Title: Equus caballus APP amyloid beta (A4) precursor protein

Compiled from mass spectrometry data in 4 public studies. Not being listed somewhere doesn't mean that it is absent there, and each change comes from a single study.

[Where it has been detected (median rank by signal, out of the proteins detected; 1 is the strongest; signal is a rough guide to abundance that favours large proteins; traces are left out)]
myofibroblasts — #400 of 3200 (1 study)
right ventricle — #1600 of 4600 (1 study)
left ventricle — #1700 of 4500 (1 study)
right atrium — #1700 of 3900 (2 studies, 1500 to 2000)
left atrium — #1600 of 3100 (3 studies, 1000 to 1600)

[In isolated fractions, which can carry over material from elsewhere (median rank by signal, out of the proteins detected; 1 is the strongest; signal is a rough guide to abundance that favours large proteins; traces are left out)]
co-culture, culture medium — #52 of 600 (1 study)
myofibroblasts, culture medium — #110 of 610 (1 study)